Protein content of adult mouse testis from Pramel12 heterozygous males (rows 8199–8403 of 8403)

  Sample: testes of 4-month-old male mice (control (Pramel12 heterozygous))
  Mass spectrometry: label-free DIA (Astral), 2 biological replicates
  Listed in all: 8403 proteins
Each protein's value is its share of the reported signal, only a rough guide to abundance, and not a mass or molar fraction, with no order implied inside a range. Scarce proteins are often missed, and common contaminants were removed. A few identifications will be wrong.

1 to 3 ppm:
Symbol,Name
Adcy5,Adenylate cyclase type 5
Adipor1,Adiponectin receptor protein 1
Afg1l,AFG1-like ATPase
Ammecr1,Nuclear protein AMMECR1
Ankrd46,Ankyrin repeat domain-containing protein 46
Ap5s1,AP-5 complex subunit sigma-1
Arhgef25,Rho guanine nucleotide exchange factor 25
Arid4a,AT-rich interactive domain-containing protein 4A
Arrb2,Beta-arrestin-2
Aspm,Abnormal spindle-like microcephaly-associated protein homolog
Atf1,Cyclic AMP-dependent transcription factor ATF-1
Atf6,Cyclic AMP-dependent transcription factor ATF-6 alpha
Atrnl1,Attractin-like protein 1
Atrx,Transcriptional regulator ATRX
Axin1,Axin-1
Banp,Protein BANP
Btg3,Protein BTG3
C1s1,Complement C1s-1 subcomponent
Cacnb1,Voltage-dependent L-type calcium channel subunit beta-1
Calb2,Calretinin
Camkmt,Calmodulin-lysine N-methyltransferase
Casp1,Caspase-1
Ccdc69,Coiled-coil domain-containing protein 69
Cd68,Macrosialin
Cdca2,Cell division cycle-associated protein 2
Cdh5,Cadherin-5
Cdkn2d,Cyclin-dependent kinase 4 inhibitor D
Cep57l1,Centrosomal protein CEP57L1
Chml,Rab proteins geranylgeranyltransferase component A 2
Clcn6,H(+)/Cl(-) exchange transporter 6
Clk2,Dual specificity protein kinase CLK2
Cmip,C-Maf-inducing protein
Col2a1,Collagen alpha-1(II) chain
Cpap,Centrosomal P4.1-associated protein
Cyp21,Steroid 21-hydroxylase
D7Ertd443e,(E2-independent) E3 ubiquitin-conjugating enzyme FATS
Dapp1,Dual adapter for phosphotyrosine and 3-phosphotyrosine and 3-phosphoinositide
Dnajc27,DnaJ homolog subfamily C member 27
Ercc8,DNA excision repair protein ERCC-8
Fam229a,Protein FAM229A
Farp2,"FERM, ARHGEF and pleckstrin domain-containing protein 2"
Fastkd5,"FAST kinase domain-containing protein 5, mitochondrial"
Fbxl17,F-box/LRR-repeat protein 17
Fbxo10,F-box only protein 10
Fchsd2,F-BAR and double SH3 domains protein 2
Flrt1,Leucine-rich repeat transmembrane protein FLRT1
Folr2,Folate receptor beta
Gabpb2,GA-binding protein subunit beta-2
Gatad1,GATA zinc finger domain-containing protein 1
Golph3l,Golgi phosphoprotein 3-like
Gpank1,G patch domain and ankyrin repeat-containing protein 1
Gpr55,G-protein coupled receptor 55
Gprasp1,G-protein coupled receptor-associated sorting protein 1
Grk3,G protein-coupled receptor kinase 3
Grk5,G protein-coupled receptor kinase 5
Gucy1a1,Guanylate cyclase soluble subunit alpha-1
H2-Aa,"H-2 class II histocompatibility antigen, A-B alpha chain"
Hap1,Huntingtin-associated protein 1
Hdac10,Polyamine deacetylase HDAC10
Htra1,Serine protease HTRA1
Ica1,Islet cell autoantigen 1
Igkv2-112,Immunoglobulin kappa variable 2-112
Ing2,Inhibitor of growth protein 2
Irs2,Insulin receptor substrate 2
Itpripl1,"Inositol 1,4,5-trisphosphate receptor-interacting protein-like 1"
Jakmip1,Janus kinase and microtubule-interacting protein 1
Jmjd7,Bifunctional peptidase and (3S)-lysyl hydroxylase Jmjd7
Jmjd8,JmjC domain-containing protein 8
Kat2a,Histone acetyltransferase KAT2A
Kbtbd2,Kelch repeat and BTB domain-containing protein 2
Kdm4b,Lysine-specific demethylase 4B
Kif18b,Kinesin-like protein KIF18B
Klhl7,Kelch-like protein 7
Ksr1,Kinase suppressor of Ras 1
L1td1,LINE-1 type transposase domain-containing protein 1
Lins1,Protein Lines homolog 1
Mageb18,Melanoma-associated antigen B18
Map6,Microtubule-associated protein 6
Masp1,Mannan-binding lectin serine protease 1
Me3,"NADP-dependent malic enzyme, mitochondrial"
Mertk,Tyrosine-protein kinase Mer
Mettl15,12S rRNA N(4)-cytidine methyltransferase METTL15
Mief2,Mitochondrial dynamics protein MID49
Mill2,MHC class I-like protein MILL2
Mks1,Tectonic-like complex member MKS1
Mlh1,DNA mismatch repair protein Mlh1
Mlxipl,Carbohydrate-responsive element-binding protein
Mmrn2,Multimerin-2
Mpdz,Multiple PDZ domain protein
Mtfmt,"Methionyl-tRNA formyltransferase, mitochondrial"
Mtfr2,Mitochondrial fission regulator 2
Myo19,Unconventional myosin-XIX
Nacc2,Nucleus accumbens-associated protein 2
Ncam1,Neural cell adhesion molecule 1
Ncoa6,Nuclear receptor coactivator 6
Nhsl1,NHS-like protein 1
Obi1,ORC ubiquitin ligase 1
Oit3,Oncoprotein-induced transcript 3 protein
Paip2b,Polyadenylate-binding protein-interacting protein 2B
Pbx4,Pre-B-cell leukemia transcription factor 4
Pde2a,"cGMP-dependent 3',5'-cyclic phosphodiesterase"
Pdgfra,Platelet-derived growth factor receptor alpha
Peak1,Inactive tyrosine-protein kinase PEAK1
Pkib,cAMP-dependent protein kinase inhibitor beta
Plcg2,"1-phosphatidylinositol 4,5-bisphosphate phosphodiesterase gamma-2"
Plcl1,Inactive phospholipase C-like protein 1
Polg2,DNA polymerase subunit gamma-2
Polr1g,DNA-directed RNA polymerase I subunit RPA34
Pop5,Ribonuclease P/MRP protein subunit POP5
Prkg1,cGMP-dependent protein kinase 1
Prorp,Mitochondrial ribonuclease P catalytic subunit
Prrc2b,Protein PRRC2B
Qser1,Glutamine and serine-rich protein 1
R3hdm2,R3H domain-containing protein 2
Rad54l2,Helicase ARIP4
Ralgds,Ral guanine nucleotide dissociation stimulator
Ranbp6,Ran-binding protein 6
Rasl12,Ras-like protein family member 12
Rbbp8,DNA endonuclease RBBP8
Rbm4,RNA-binding protein 4
Rcor2,REST corepressor 2
Rcsd1,CapZ-interacting protein
Rnf19a,E3 ubiquitin-protein ligase RNF19A
Rundc3b,RUN domain-containing protein 3B
Saa4,Serum amyloid A-4 protein
Sall4,Sal-like protein 4
Scoc,Short coiled-coil protein
Scp2d1,SCP2 sterol-binding domain-containing protein 1
Serpina10,Protein Z-dependent protease inhibitor
Sgcd,Delta-sarcoglycan
Shb,SH2 domain-containing adapter protein B
Ska3,SKA complex subunit 3
Slc25a46,Mitochondrial outer membrane protein SLC25A46
Slc43a2,Large neutral amino acids transporter small subunit 4
Slfn5,Schlafen family member 5
Smoc2,SPARC-related modular calcium-binding protein 2
Sncg,Gamma-synuclein
Ssh1,Protein phosphatase Slingshot homolog 1
Stard3nl,STARD3 N-terminal-like protein
Stard7,"StAR-related lipid transfer protein 7, mitochondrial"
Stat6,Signal transducer and transcription activator 6
Surf2,Surfeit locus protein 2
Szt2,KICSTOR complex protein SZT2
Tcf12,Transcription factor 12
Tgs1,Trimethylguanosine synthase
Thap12,52 kDa repressor of the inhibitor of the protein kinase
Tmem176a,Transmembrane protein 176A
Tmem62,Transmembrane protein 62
Tmem9,Proton-transporting V-type ATPase complex assembly regulator TMEM9
Tmem94,Transmembrane protein 94
Traf7,E3 ubiquitin-protein ligase TRAF7
Trim35,E3 ubiquitin-protein ligase TRIM35
Trim65,E3 ubiquitin-protein ligase TRIM65
Tsen54,tRNA-splicing endonuclease subunit Sen54
Tspan4,Tetraspanin-4
Ttll13,Tubulin polyglutamylase TTLL13
Twsg1,Twisted gastrulation protein homolog 1
Tyms,Thymidylate synthase
Ubox5,RING finger protein 37
Ugcg,Ceramide glucosyltransferase
Ulk1,Serine/threonine-protein kinase ULK1
Upp1,Uridine phosphorylase 1
Usp11,Ubiquitin carboxyl-terminal hydrolase 11
Usp20,Ubiquitin carboxyl-terminal hydrolase 20
Wdr55,WD repeat-containing protein 55
Xpa,DNA repair protein complementing XP-A cells homolog
Zbtb7a,Zinc finger and BTB domain-containing protein 7A
Zcrb1,Zinc finger CCHC-type and RNA-binding motif-containing protein 1
Zdhhc3,Palmitoyltransferase ZDHHC3
Znf263,Zinc finger protein 263
Zrsr2,U2 small nuclear ribonucleoprotein auxiliary factor 35 kDa subunit-related protein 2
Zup1,Zinc finger-containing ubiquitin peptidase 1

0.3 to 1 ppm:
Gene name,Protein
Arhgef17,Rho guanine nucleotide exchange factor 17
Armcx3,Armadillo repeat-containing X-linked protein 3
Asah2,Neutral ceramidase
B4galt3,"Beta-1,4-galactosyltransferase 3"
B4gat1,"Beta-1,4-glucuronyltransferase 1"
Bfar,Bifunctional apoptosis regulator
Cdca3,Cell division cycle-associated protein 3
Crispld2,Cysteine-rich secretory protein LCCL domain-containing 2
Dgkz,Diacylglycerol kinase zeta
Elf1,ETS-related transcription factor Elf-1
Endov,Endonuclease V
Fbxo46,F-box only protein 46
Fgd6,"FYVE, RhoGEF and PH domain-containing protein 6"
Golim4,Golgi integral membrane protein 4
Gtf3c6,General transcription factor 3C polypeptide 6
Mapt,Microtubule-associated protein tau
Mitd1,MIT domain-containing protein 1
Mms22l,Protein MMS22-like
Obsl1,Obscurin-like protein 1
Ppp2r5b,Serine/threonine-protein phosphatase 2A 56 kDa regulatory subunit beta isoform
Ptprj,Receptor-type tyrosine-protein phosphatase eta
Rgl3,Ral guanine nucleotide dissociation stimulator-like 3
Rlim,E3 ubiquitin-protein ligase RLIM
Rusc2,AP-4 complex accessory subunit RUSC2
Slc67a1,Solute carrier family 22 member 18
Taf1c,TATA box-binding protein-associated factor RNA polymerase I subunit C
Tbc1d2b,TBC1 domain family member 2B
Tpst2,Protein-tyrosine sulfotransferase 2
Tubgcp6,Gamma-tubulin complex component 6
Vezt,Vezatin
Vps9d1,VPS9 domain-containing protein 1
Zbtb33,Transcriptional regulator Kaiso

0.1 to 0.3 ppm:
Gene,Name
Zc3h3,Zinc finger CCCH domain-containing protein 3